== Danio rerio zgc:92360 (Uncharacterized protein LOC436988) ==

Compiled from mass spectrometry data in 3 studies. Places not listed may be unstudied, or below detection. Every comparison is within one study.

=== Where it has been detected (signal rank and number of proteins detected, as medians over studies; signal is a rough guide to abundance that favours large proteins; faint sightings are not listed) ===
* sperm: no. 1800 of 4700 (1 study)
* larval trunk: no. 2900 of 5700 (1 study)
* embryo: no. 4300 of 7700 (1 study)